Title: Pseudomonas aeruginosa speE1 (Polyamine aminopropyltransferase 1)

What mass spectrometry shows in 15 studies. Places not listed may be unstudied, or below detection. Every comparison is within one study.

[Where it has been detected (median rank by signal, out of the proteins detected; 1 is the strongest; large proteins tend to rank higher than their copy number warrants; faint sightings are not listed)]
cultured cells (Pseudomonas aeruginosa with Pseudomonas phage phiKZ) [no. 490 of 3000 (2 studies, 170 to 810)]
cultured cells [no. 750 of 2800 (11 studies, middle half 680 to 880)]
cultured cells (Pseudomonas aeruginosa with Pseudomonas phage WCHPA-P1) [no. 1100 of 3400 (1 study)]
intracellular in epithelial cells (Pseudomonas aeruginosa with Homo sapiens) [no. 1300 of 4200 (1 study)]

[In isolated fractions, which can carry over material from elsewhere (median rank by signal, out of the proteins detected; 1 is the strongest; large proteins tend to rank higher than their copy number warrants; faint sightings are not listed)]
cultured cells, soluble fraction [no. 280 of 2200 (1 study)]
cultured cells, extracellular vesicles [no. 340 of 1200 (1 study)]